## Protein composition of mitochondria isolated from wild-type Saccharomyces cerevisiae (rows 1–212 of 848)

Mitochondria were purified from wild-type baker's yeast and their proteins were digested and measured by label-free mass spectrometry. These isolates served as the reference for strains lacking Mrx6 or related factors, which help the mitochondrial Lon protease Pim1 choose which proteins to degrade and so influence mitochondrial DNA copy number.

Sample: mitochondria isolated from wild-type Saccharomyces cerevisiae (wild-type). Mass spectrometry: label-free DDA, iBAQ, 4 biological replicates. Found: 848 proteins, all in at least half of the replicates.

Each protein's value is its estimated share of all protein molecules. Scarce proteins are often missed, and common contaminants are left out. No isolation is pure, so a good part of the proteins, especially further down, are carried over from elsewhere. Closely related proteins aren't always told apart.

1. POR1 (Non-selective voltage-gated ion channel 1) [4.7%, annotated in: mitochondrion]
2. ALD4 (Potassium-activated aldehyde dehydrogenase, mitochondrial) [4%, annotated in: mitochondrion]
3. ILV5 (Ketol-acid reductoisomerase, mitochondrial) [3.1%, annotated in: mitochondrion]
4. ATP2 (ATP synthase subunit beta, mitochondrial) [3.1%, annotated in: mitochondrion]
5. ATP1 (ATP synthase subunit alpha, mitochondrial) [2.1%, annotated in: mitochondrion]
6. MDH1 (Malate dehydrogenase, mitochondrial) [1.9%, annotated in: mitochondrion]
7. HSP10 (10 kDa heat shock protein, mitochondrial) [1.9%, annotated in: mitochondrion]
8. HSP60 (Heat shock protein 60, mitochondrial) [1.6%, annotated in: mitochondrion]
9. SSC1 (Import motor subunit, mitochondrial) [1.6%, annotated in: mitochondrion]
10. MMF1 (Protein MMF1, mitochondrial) [1.6%, annotated in: mitochondrion]
11. PET9 (ADP,ATP carrier protein 2) [1.6%, annotated in: mitochondrion]
12. ACO1 (Aconitate hydratase, mitochondrial) [1.4%, annotated in: mitochondrion and cytoplasm]
13. COX4 (Cytochrome c oxidase subunit 4, mitochondrial) [1.4%, annotated in: mitochondrion]
14. MIR1 (Mitochondrial phosphate carrier protein) [1.4%, annotated in: mitochondrion]
15. QCR2 (Cytochrome b-c1 complex subunit 2, mitochondrial) [1.4%, annotated in: mitochondrion]
16. CIT1 (Citrate synthase, mitochondrial) [1.3%, annotated in: mitochondrion]
17. COR1 (Cytochrome b-c1 complex subunit 1, mitochondrial) [1.1%, annotated in: mitochondrion]
18. COX12 (Cytochrome c oxidase subunit 12, mitochondrial) [1.1%, annotated in: mitochondrion]
19. RIP1 (Cytochrome b-c1 complex subunit Rieske, mitochondrial) [1.1%, annotated in: mitochondrion]
20. ATP16 (ATP synthase subunit delta, mitochondrial) [1.1%, annotated in: mitochondrion]
21. CYC1 (Cytochrome c isoform 1) [1.1%, annotated in: mitochondrion]
22. OM14 (Mitochondrial outer membrane protein OM14) [1.1%, annotated in: mitochondrion]
23. QCR7 (Cytochrome b-c1 complex subunit 7, mitochondrial) [1%, annotated in: mitochondrion]
24. SOD2 (Superoxide dismutase [Mn], mitochondrial) [0.99%, annotated in: mitochondrion]
25. OM45 (Mitochondrial outer membrane protein OM45) [0.98%, annotated in: mitochondrion]
26. ATP7 (ATP synthase subunit d, mitochondrial) [0.97%, annotated in: mitochondrion]
27. LSC1 (Succinate--CoA ligase [ADP-forming] subunit alpha, mitochondrial) [0.94%, annotated in: mitochondrion]
28. IDH2 (Isocitrate dehydrogenase [NAD] subunit 2, mitochondrial) [0.88%, annotated in: mitochondrion]
29. IDH1 (Isocitrate dehydrogenase [NAD] subunit 1, mitochondrial) [0.78%, annotated in: mitochondrion]
30. ATP5 (ATP synthase subunit 5, mitochondrial) [0.77%, annotated in: mitochondrion]
31. PDB1 (Pyruvate dehydrogenase E1 component subunit beta, mitochondrial) [0.76%, annotated in: mitochondrion]
32. COX6 (Cytochrome c oxidase subunit 6, mitochondrial) [0.74%, annotated in: mitochondrion]
33. GUT2 (Glycerol-3-phosphate dehydrogenase, mitochondrial) [0.72%, annotated in: mitochondrion]
34. ACH1 (Acetyl-CoA hydrolase) [0.72%, annotated in: cytoplasm]
35. ATP3 (ATP synthase subunit gamma, mitochondrial) [0.71%, annotated in: mitochondrion]
36. COX7 (Cytochrome c oxidase subunit 7, mitochondrial) [0.71%, annotated in: mitochondrion]
37. YPR010C-A (UPF0495 protein YPR010C-A) [0.71%, annotated in: cytoplasm and membrane]
38. COX5A (Cytochrome c oxidase subunit 5A, mitochondrial) [0.7%, annotated in: mitochondrion]
39. CYB2 (L-lactate dehydrogenase (cytochrome)) [0.69%, annotated in: mitochondrion]
40. CYT1 (Cytochrome c1, heme protein, mitochondrial) [0.69%, annotated in: mitochondrion]
41. FUM1 (Fumarate hydratase, mitochondrial) [0.68%, annotated in: mitochondrion and cytoplasm]
42. COX2 (Cytochrome c oxidase subunit 2) [0.66%, annotated in: mitochondrion]
43. ATP15 (ATP synthase subunit epsilon, mitochondrial) [0.65%, annotated in: mitochondrion]
44. KGD1 (2-oxoglutarate dehydrogenase, mitochondrial) [0.64%, annotated in: mitochondrion]
45. TIM10 (Mitochondrial import inner membrane translocase subunit TIM10) [0.64%, annotated in: mitochondrion]
46. LPD1 (Dihydrolipoyl dehydrogenase, mitochondrial) [0.62%, annotated in: mitochondrion]
47. LEU4 (2-isopropylmalate synthase) [0.62%, annotated in: cytoplasm and mitochondrion]
48. ATP4 (ATP synthase subunit 4, mitochondrial) [0.61%, annotated in: mitochondrion]
49. BAT1 (Branched-chain-amino-acid aminotransferase, mitochondrial) [0.61%, annotated in: mitochondrion]
50. ILV3 (Dihydroxy-acid dehydratase, mitochondrial) [0.59%, annotated in: mitochondrion]
51. TOM40 (Mitochondrial import receptor subunit TOM40) [0.59%, annotated in: mitochondrion]
52. SDH1 (Succinate dehydrogenase [ubiquinone] flavoprotein subunit, mitochondrial) [0.57%, annotated in: mitochondrion]
53. KGD2 (Dihydrolipoyllysine-residue succinyltransferase component of 2-oxoglutarate dehydrogenase complex, mitochondrial) [0.55%, annotated in: mitochondrion]
54. INH1 (F(1)-ATPase inhibitor IF(1), mitochondrial) [0.55%, annotated in: mitochondrion]
55. TUF1 (Elongation factor Tu, mitochondrial) [0.54%, annotated in: mitochondrion]
56. LSC2 (Succinate--CoA ligase [ADP-forming] subunit beta, mitochondrial) [0.52%, annotated in: mitochondrion]
57. GCV3 (Glycine cleavage system H protein, mitochondrial) [0.51%, annotated in: mitochondrion]
58. YHB1 (Flavohemoprotein) [0.5%, annotated in: cytoplasm]
59. COX9 (Cytochrome c oxidase subunit 9, mitochondrial) [0.49%, annotated in: mitochondrion]
60. CPR3 (Peptidyl-prolyl cis-trans isomerase C, mitochondrial) [0.47%, annotated in: mitochondrion]
61. SFC1 (Succinate/fumarate mitochondrial transporter) [0.46%, annotated in: mitochondrion]
62. LSP1 (Sphingolipid long chain base-responsive protein LSP1) [0.45%, annotated in: cytoplasm and cell cortex]
63. TIM11 (ATP synthase subunit e, mitochondrial) [0.45%, annotated in: mitochondrion]
64. IDP1 (Isocitrate dehydrogenase [NADP], mitochondrial) [0.44%, annotated in: mitochondrion]
65. PRX1 (Peroxiredoxin PRX1, mitochondrial) [0.44%, annotated in: mitochondrion]
66. ILV2 (Acetolactate synthase catalytic subunit, mitochondrial) [0.42%, annotated in: mitochondrion]
67. YJR085C (TMEM14 protein homolog YJR085C) [0.42%, annotated in: mitochondrion and membrane]
68. MAM33 (Mitochondrial acidic protein MAM33) [0.42%, annotated in: mitochondrion]
69. DLD1 (D-lactate dehydrogenase [cytochrome] 1, mitochondrial) [0.39%, annotated in: mitochondrion]
70. SDH2 (Succinate dehydrogenase [ubiquinone] iron-sulfur subunit, mitochondrial) [0.39%, annotated in: mitochondrion]
71. ATP14 (ATP synthase subunit H, mitochondrial) [0.38%, annotated in: mitochondrion]
72. NDI1 (Rotenone-insensitive NADH-ubiquinone oxidoreductase, mitochondrial) [0.38%, annotated in: mitochondrion]
73. PDA1 (Pyruvate dehydrogenase E1 component subunit alpha, mitochondrial) [0.37%, annotated in: mitochondrion]
74. RIM1 (Single-stranded DNA-binding protein RIM1, mitochondrial) [0.36%, annotated in: mitochondrion]
75. MIC10 (MICOS complex subunit MIC10) [0.35%, annotated in: mitochondrion]
76. TIM9 (Mitochondrial import inner membrane translocase subunit TIM9) [0.35%, annotated in: mitochondrion]
77. ILV6 (Acetolactate synthase small subunit, mitochondrial) [0.35%, annotated in: mitochondrion]
78. QCR10 (Cytochrome b-c1 complex subunit 10, mitochondrial) [0.35%, annotated in: mitochondrion]
79. TOM5 (Mitochondrial import receptor subunit TOM5) [0.34%, annotated in: mitochondrion]
80. MNP1 (Large ribosomal subunit protein bL12m) [0.34%, annotated in: mitochondrion]
81. MCR1 (NADH-cytochrome b5 reductase 2) [0.32%, annotated in: mitochondrion]
82. PMA1 (Plasma membrane ATPase 1) [0.31%, annotated in: cell membrane]
83. LAT1 (Dihydrolipoyllysine-residue acetyltransferase component of pyruvate dehydrogenase complex, mitochondrial) [0.31%, annotated in: mitochondrion]
84. COX13 (Cytochrome c oxidase subunit 13, mitochondrial) [0.31%, annotated in: mitochondrion]
85. MIC60 (MICOS complex subunit MIC60) [0.3%, annotated in: mitochondrion]
86. AIM41 (Altered inheritance of mitochondria protein 41, mitochondrial) [0.3%, annotated in: mitochondrion]
87. PHB1 (Prohibitin-1) [0.29%, annotated in: mitochondrion]
88. ATP20 (ATP synthase subunit g, mitochondrial) [0.28%, annotated in: mitochondrion]
89. SHM1 (Serine hydroxymethyltransferase, mitochondrial) [0.25%, annotated in: mitochondrion]
90. NDE1 (External NADH-ubiquinone oxidoreductase 1, mitochondrial) [0.24%, annotated in: mitochondrion]
91. MPM1 (Mitochondrial peculiar membrane protein 1) [0.24%, annotated in: mitochondrion]
92. TOM22 (Mitochondrial import receptor subunit TOM22) [0.24%, annotated in: mitochondrion]
93. PIL1 (Sphingolipid long chain base-responsive protein PIL1) [0.24%, annotated in: lipid droplet]
94. COX26 (Cytochrome c oxidase subunit 26, mitochondrial) [0.24%, annotated in: mitochondrion]
95. ADH3 (Alcohol dehydrogenase 3, mitochondrial) [0.23%, annotated in: mitochondrion]
96. YMR31 (Alpha-ketoglutarate dehydrogenase subunit 4, mitochondrial) [0.23%, annotated in: mitochondrion]
97. TOM7 (Mitochondrial import receptor subunit TOM7) [0.23%, annotated in: mitochondrion]
98. ATP19 (ATP synthase subunit K, mitochondrial) [0.22%, annotated in: mitochondrion]
99. QCR8 (Cytochrome b-c1 complex subunit 8, mitochondrial) [0.21%, annotated in: mitochondrion]
100. CCP1 (Cytochrome c peroxidase, mitochondrial) [0.2%, annotated in: mitochondrion]
101. TIM23 (Mitochondrial import inner membrane translocase subunit TIM23) [0.2%, annotated in: mitochondrion]
102. GRX5 (Monothiol glutaredoxin-5, mitochondrial) [0.2%, annotated in: mitochondrion]
103. ABF2 (ARS-binding factor 2, mitochondrial) [0.2%, annotated in: mitochondrion and nucleus]
104. PDH1 (Probable 2-methylcitrate dehydratase) [0.19%]
105. ETR1 (Enoyl-[acyl-carrier-protein] reductase, mitochondrial) [0.19%, annotated in: mitochondrion]
106. ACP1 (Acyl carrier protein, mitochondrial) [0.19%, annotated in: mitochondrion]
107. ODC1 (Mitochondrial 2-oxodicarboxylate carrier 1) [0.18%, annotated in: mitochondrion]
108. COX1 (Cytochrome c oxidase subunit 1) [0.18%, annotated in: mitochondrion]
109. AAC1 (ADP,ATP carrier protein 1) [0.17%, annotated in: mitochondrion]
110. ATP18 (ATP synthase subunit J, mitochondrial) [0.17%, annotated in: mitochondrion]
111. YHM2 (Citrate/oxoglutarate carrier protein) [0.17%, annotated in: mitochondrion]
112. TOM20 (Mitochondrial import receptor subunit TOM20) [0.17%, annotated in: mitochondrion]
113. MIC19 (MICOS complex subunit MIC19) [0.17%, annotated in: mitochondrion]
114. AIM17 (Probable oxidoreductase AIM17) [0.17%, annotated in: mitochondrion]
115. PUT2 (Delta-1-pyrroline-5-carboxylate dehydrogenase, mitochondrial) [0.16%, annotated in: mitochondrion]
116. MGR2 (Protein MGR2) [0.16%, annotated in: membrane]
117. TIM8 (Mitochondrial import inner membrane translocase subunit TIM8) [0.16%, annotated in: mitochondrion]
118. GGC1 (Mitochondrial GTP/GDP carrier protein 1) [0.16%, annotated in: mitochondrion]
119. MIX17 (Mitochondrial intermembrane space cysteine motif-containing protein MIX17) [0.16%, annotated in: mitochondrion]
120. GCV1 (Aminomethyltransferase, mitochondrial) [0.16%, annotated in: mitochondrion]
121. TOM70 (Mitochondrial import receptor subunit TOM70) [0.15%, annotated in: mitochondrion]
122. ICL2 (Mitochondrial 2-methylisocitrate lyase ICL2) [0.15%, annotated in: mitochondrion]
123. CIR1 (Probable electron transfer flavoprotein subunit beta) [0.15%, annotated in: mitochondrion]
124. ATP17 (ATP synthase subunit f, mitochondrial) [0.14%, annotated in: mitochondrion]
125. SOD1 (Superoxide dismutase [Cu-Zn]) [0.14%, annotated in: cytoplasm and mitochondrion]
126. RDL1 (Thiosulfate:glutathione sulfurtransferase) [0.14%, annotated in: mitochondrion]
127. ALT1 (Alanine aminotransferase, mitochondrial) [0.13%, annotated in: mitochondrion]
128. COQ5 (2-methoxy-6-polyprenyl-1,4-benzoquinol methylase, mitochondrial) [0.13%, annotated in: mitochondrion]
129. SPG1 (Stationary phase gene 1 protein) [0.13%, annotated in: mitochondrion]
130. PHB2 (Prohibitin-2) [0.13%, annotated in: mitochondrion]
131. ERG6 (Sterol 24-C-methyltransferase ERG6) [0.12%, annotated in: microsome and mitochondrion]
132. PDX1 (Pyruvate dehydrogenase complex protein X component, mitochondrial) [0.12%, annotated in: mitochondrion]
133. RSM26 (Small ribosomal subunit protein mS42) [0.12%, annotated in: mitochondrion]
134. COX8 (Cytochrome c oxidase subunit 8, mitochondrial) [0.12%, annotated in: mitochondrion]
135. LYS12 (Homoisocitrate dehydrogenase, mitochondrial) [0.12%, annotated in: mitochondrion]
136. CAT2 (Carnitine O-acetyltransferase, mitochondrial) [0.12%, annotated in: mitochondrion and peroxisome]
137. ALO1 (D-arabinono-1,4-lactone oxidase) [0.11%, annotated in: mitochondrion]
138. MIX14 (Mitochondrial intermembrane space cysteine motif-containing protein MIX14) [0.11%, annotated in: mitochondrion]
139. SDH8 (Succinate dehydrogenase assembly factor 4, mitochondrial) [0.11%, annotated in: mitochondrion]
140. PAM18 (Mitochondrial import inner membrane translocase subunit TIM14) [0.11%, annotated in: mitochondrion]
141. RDL2 (Thiosulfate sulfurtransferase RDL2, mitochondrial) [0.11%, annotated in: mitochondrion]
142. AIM45 (Probable electron transfer flavoprotein subunit alpha, mitochondrial) [0.11%, annotated in: mitochondrion]
143. HSP78 (Heat shock protein 78, mitochondrial) [0.11%, annotated in: mitochondrion]
144. GRX2 (Glutaredoxin-2) [0.11%, annotated in: cytoplasm and mitochondrion]
145. OAC1 (Mitochondrial oxaloacetate transport protein) [0.11%, annotated in: mitochondrion]
146. ILV1 (Threonine dehydratase, mitochondrial) [0.11%, annotated in: mitochondrion]
147. MIC12 (MICOS complex subunit MIC12) [0.11%, annotated in: mitochondrion]
148. MGE1 (GrpE protein homolog, mitochondrial) [0.1%, annotated in: mitochondrion]
149. SDH4 (Succinate dehydrogenase [ubiquinone] cytochrome b small subunit, mitochondrial) [0.1%, annotated in: mitochondrion]
150. COX17 (Cytochrome c oxidase copper chaperone) [0.1%, annotated in: mitochondrion]
151. MRPL36 (Large ribosomal subunit protein bL31m) [0.1%, annotated in: mitochondrion]
152. PCS60 (Oxalate--CoA ligase) [0.1%, annotated in: peroxisome]
153. CIR2 (Probable electron transfer flavoprotein-ubiquinone oxidoreductase, mitochondrial) [0.098%, annotated in: mitochondrion]
154. DLD2 (D-2-hydroxyglutarate--pyruvate transhydrogenase DLD2) [0.098%, annotated in: mitochondrion]
155. CIT3 (Citrate synthase 3, mitochondrial) [0.097%, annotated in: mitochondrion]
156. MIC26 (MICOS subunit MIC26) [0.096%, annotated in: mitochondrion]
157. ALD5 (Aldehyde dehydrogenase 5, mitochondrial) [0.095%, annotated in: mitochondrion]
158. HEM15 (Ferrochelatase, mitochondrial) [0.093%, annotated in: mitochondrion]
159. TIM50 (Mitochondrial import inner membrane translocase subunit TIM50) [0.092%, annotated in: mitochondrion]
160. CTA1 (Peroxisomal catalase A) [0.092%, annotated in: peroxisome]
161. MRP1 (Small ribosomal subunit protein mS43) [0.091%, annotated in: mitochondrion]
162. MDH3 (Malate dehydrogenase, peroxisomal) [0.087%, annotated in: peroxisome]
163. HXT7/HXT6 (High-affinity hexose transporter HXT7) [0.087%, annotated in: membrane]
164. MRPL13 (Large ribosomal subunit protein mL50) [0.087%, annotated in: mitochondrion]
165. NFU1 (NifU-like protein, mitochondrial) [0.087%, annotated in: mitochondrion]
166. FMP46 (Putative redox protein FMP46, mitochondrial) [0.085%, annotated in: mitochondrion]
167. TIM17 (Mitochondrial import inner membrane translocase subunit TIM17) [0.084%, annotated in: mitochondrion]
168. MRPL8 (Large ribosomal subunit protein bL17m) [0.084%, annotated in: mitochondrion]
169. YOR020W-A (Uncharacterized protein YOR020W-A) [0.082%, annotated in: mitochondrion]
170. TIM44 (Mitochondrial import inner membrane translocase subunit TIM44) [0.081%, annotated in: mitochondrion]
171. CPR1 (Peptidyl-prolyl cis-trans isomerase) [0.079%, annotated in: cytoplasm and nucleus]
172. MIC27 (MICOS complex subunit MIC27) [0.079%, annotated in: mitochondrion]
173. MRPS17 (Small ribosomal subunit protein uS17m) [0.079%, annotated in: mitochondrion]
174. MSC1 (Meiotic sister chromatid recombination protein 1) [0.078%]
175. TIM13 (Mitochondrial import inner membrane translocase subunit TIM13) [0.076%, annotated in: mitochondrion]
176. PDI1 (Protein disulfide-isomerase) [0.075%, annotated in: endoplasmic reticulum]
177. MEF1 (Elongation factor G, mitochondrial) [0.074%, annotated in: mitochondrion]
178. FMP52 (Protein FMP52, mitochondrial) [0.073%, annotated in: mitochondrion]
179. NFS1 (Cysteine desulfurase, mitochondrial) [0.073%, annotated in: mitochondrion]
180. MSS51 (Protein MSS51, mitochondrial) [0.071%, annotated in: mitochondrion]
181. MDM35 (Mitochondrial distribution and morphology protein 35) [0.071%, annotated in: cytoplasm and nucleus]
182. MRPS18 (Small ribosomal subunit protein uS11m) [0.071%, annotated in: mitochondrion]
183. MAS2 (Mitochondrial-processing peptidase subunit alpha) [0.07%, annotated in: mitochondrion]
184. NCE102 (Non-classical export protein 2) [0.07%, annotated in: cell membrane]
185. MRPL1 (Large ribosomal subunit protein uL1m) [0.069%, annotated in: mitochondrion]
186. MRP13 (Small ribosomal subunit protein mS27) [0.069%, annotated in: mitochondrion]
187. AIM9 (Altered inheritance of mitochondria protein 9, mitochondrial) [0.068%, annotated in: mitochondrion]
188. AYR1 (NADPH-dependent 1-acyldihydroxyacetone phosphate reductase) [0.067%, annotated in: lipid droplet and mitochondrion]
189. PAM16 (Mitochondrial import inner membrane translocase subunit TIM16) [0.067%, annotated in: mitochondrion]
190. MAE1 (NAD-dependent malic enzyme, mitochondrial) [0.067%, annotated in: mitochondrion]
191. GCV2 (Glycine dehydrogenase (decarboxylating), mitochondrial) [0.066%, annotated in: mitochondrion]
192. CYC3 (Holocytochrome-c synthase) [0.066%, annotated in: mitochondrion]
193. GTT1 (Glutathione S-transferase 1) [0.066%, annotated in: endoplasmic reticulum]
194. MDJ1 (DnaJ homolog 1, mitochondrial) [0.064%, annotated in: mitochondrion]
195. MRPL35 (Large ribosomal subunit protein mL38) [0.064%, annotated in: mitochondrion]
196. MRPS16 (Small ribosomal subunit protein bS16m) [0.063%, annotated in: mitochondrion]
197. MRPL44 (Large ribosomal subunit protein mL53) [0.062%, annotated in: mitochondrion]
198. RSM25 (Small ribosomal subunit protein mS23) [0.062%, annotated in: mitochondrion]
199. RHO1 (GTP-binding protein RHO1) [0.062%, annotated in: cell membrane and endosome membrane]
200. TRX3 (Thioredoxin-3, mitochondrial) [0.062%, annotated in: mitochondrion]
201. FOX2 (Peroxisomal hydratase-dehydrogenase-epimerase) [0.061%, annotated in: peroxisome]
202. RCF1 (Respiratory supercomplex factor 1, mitochondrial) [0.061%, annotated in: mitochondrion]
203. SDH7 (Succinate dehydrogenase assembly factor 3, mitochondrial) [0.06%, annotated in: mitochondrion]
204. PPA2 (Inorganic pyrophosphatase, mitochondrial) [0.059%, annotated in: mitochondrion]
205. RSM10 (Small ribosomal subunit protein uS10m) [0.057%, annotated in: mitochondrion]
206. MSS116 (ATP-dependent RNA helicase MSS116, mitochondrial) [0.057%, annotated in: mitochondrion]
207. YML6 (Large ribosomal subunit protein uL4m) [0.056%, annotated in: mitochondrion]
208. AGX1 (Alanine--glyoxylate aminotransferase 1) [0.056%]
209. MRPL3 (Large ribosomal subunit protein mL44) [0.056%, annotated in: mitochondrion]
210. MRP4 (Small ribosomal subunit protein uS2m) [0.055%, annotated in: mitochondrion]
211. ISD11 (Protein ISD11) [0.055%, annotated in: mitochondrion]
212. MRPL6 (Large ribosomal subunit protein uL6m) [0.054%, annotated in: mitochondrion]

The porin POR1 sits at the top, followed by a dense set of respiratory chain and ATP synthase subunits, TCA cycle enzymes, chaperonins HSP60 and HSP10 and the import motor SSC1, as expected for respiring yeast mitochondria. Outer membrane proteins such as OM45, OM14 and TOM40 also rank highly, so the preparation contains outer membrane as well as matrix and inner membrane. The four replicates are two independent mitochondrial isolations, each measured twice.